**AMBRA1-FLAG interaction partners in untreated human BT-16 atypical teratoid rhabdoid tumor cells**

This affinity purification used the BT-16 line, derived from a paediatric atypical teratoid rhabdoid tumour. Cells expressing FLAG-tagged AMBRA1 were compared with cells expressing FLAG alone. AMBRA1 is a WD40-repeat protein that serves as a substrate receptor of the CRL4 (CUL4–DDB1) E3 ubiquitin ligase and also regulates autophagy.

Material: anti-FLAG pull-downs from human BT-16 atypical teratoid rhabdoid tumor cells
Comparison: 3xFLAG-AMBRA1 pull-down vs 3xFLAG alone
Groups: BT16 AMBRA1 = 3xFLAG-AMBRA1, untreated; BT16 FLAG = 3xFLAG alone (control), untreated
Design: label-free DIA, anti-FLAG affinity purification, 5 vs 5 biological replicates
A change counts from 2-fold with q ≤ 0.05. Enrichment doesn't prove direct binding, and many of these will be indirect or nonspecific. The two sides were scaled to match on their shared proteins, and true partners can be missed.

Of 2276 proteins tested, 131 were enriched.

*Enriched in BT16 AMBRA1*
AMBRA1: 1600-fold; DDB1: 50-fold; CUL4A: 25-fold; BAG2: 20-fold; PRPSAP2: 14-fold; DYNLL2: 13-fold; HSPD1: 13-fold; FAM83H: 8.8-fold; DNAJB4: 6.5-fold; ELOC: 5.9-fold; SEC16A: 5-fold; ELOB: 5-fold; SOCS6: 4.6-fold; RBX1: 4.4-fold; KANK2: 4.2-fold; HSPA8: 4.2-fold; DNAJA3: 4-fold; DNAJB12: 3.9-fold; CAD: 3.9-fold; DYNLL1/DYNLL2: 3.9-fold; TRIM32: 3.8-fold; NHSL3: 3.7-fold.
AIFM1: 3.5-fold; DNAJB1: 3.5-fold; SEC13: 3.3-fold; DCAF7: 3.2-fold; SQSTM1: 3.2-fold; HSPA13: 3.2-fold; SLC25A13: 3.1-fold; ERLIN1: 3-fold; COPB1: 2.9-fold; SON: 2.9-fold; TUBB4A: 2.8-fold; PDCD6IP: 2.7-fold; SACM1L: 2.7-fold; TUBGCP6: 2.7-fold; ERLIN2: 2.7-fold; FAR1: 2.7-fold; TTC1: 2.7-fold; INA: 2.7-fold; EMD: 2.7-fold; AARS2: 2.7-fold; SV2A: 2.6-fold; TIMM8B: 2.6-fold.
MON2: 2.6-fold; AKAP8: 2.6-fold; TIMM13: 2.6-fold; SAMHD1: 2.5-fold; HSPA1L: 2.5-fold; CSNK1A1: 2.5-fold; GET4: 2.4-fold; TIMM21: 2.4-fold; PRKDC: 2.4-fold; CAPN1: 2.4-fold; HSPBP1: 2.4-fold; PLEC: 2.4-fold; SLC25A12: 2.3-fold; DNAJA2: 2.3-fold; CDC37: 2.3-fold; PFKL: 2.3-fold; RCN2: 2.2-fold; SLC25A22: 2.2-fold; HSPA6: 2.2-fold; HSPA1A/HSPA1B: 2.2-fold; SLC25A6: 2.2-fold; NDUFA12: 2.2-fold.
PSMD3: 2.2-fold; SNX6: 2.2-fold; LLGL1: 2.2-fold; AGL: 2.1-fold; TIMM23: 2.1-fold; HSPB1: 2.1-fold; DNAJB11: 2.1-fold; PNPLA6: 2.1-fold; SLC25A10: 2.1-fold; TUBB6: 2.1-fold; TUBA1C: 2.1-fold; TUBGCP3: 2.1-fold; RCN1: 2.1-fold; FARSA: 2.1-fold; ABCD3: 2.1-fold; TOMM40: 2.1-fold; RHOT2: 2.1-fold; RHOT1: 2.1-fold; SLC25A24: 2-fold; HSPA2: 2-fold; TUBB3: 2-fold; SPTLC1: 2-fold.
PRORP: 2-fold; VPS4A: 2-fold; ELP3: 2-fold; PRPH: 2-fold; MZT2B: 2-fold; ATAD3A: 2-fold; AFG2A: 2-fold; TIMM50: 2-fold.

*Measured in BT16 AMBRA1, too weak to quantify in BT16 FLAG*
DDA1: 5/5 replicates; NEK9: 5/5 replicates; HACD2: 4/5 replicates; DYRK1A: 5/5 replicates; SBF1: 5/5 replicates; B3GLCT: 5/5 replicates; GEMIN2: 5/5 replicates; GALK1: 5/5 replicates; HECTD3: 5/5 replicates; CYFIP1: 4/5 replicates.
FASTKD5: 5/5 replicates; TMT1B: 5/5 replicates; EI24: 5/5 replicates; STRN4: 4/5 replicates; REEP5: 4/5 replicates; TSG101: 4/5 replicates; SLC25A25: 4/5 replicates; MAIP1: 4/5 replicates; KIAA0232: 4/5 replicates; CHCHD4: 4/5 replicates.
KCMF1: 5/5 replicates; CHCHD6: 5/5 replicates; NUP188: 5/5 replicates; GAPVD1: 4/5 replicates; SKIC3: 4/5 replicates; LRBA: 4/5 replicates; UBR1: 4/5 replicates; NME3: 5/5 replicates; COPG2: 4/5 replicates; POLR1B: 4/5 replicates.
XIAP: 4/5 replicates; RTTN: 4/5 replicates; PRIM1: 4/5 replicates; PSMD5: 4/5 replicates; DST: 4/5 replicates.

DDB1 and CUL4A are among the most enriched proteins, RBX1 is also enriched, and DDA1 was detected only with the bait, marking the assembled CRL4 ligase. Elongin B and C and SOCS6 point to an association with CUL5-type ligases. Many chaperones (BAG2, HSPA8, several DNAJ proteins) also co-purify, as is common for a large overexpressed bait.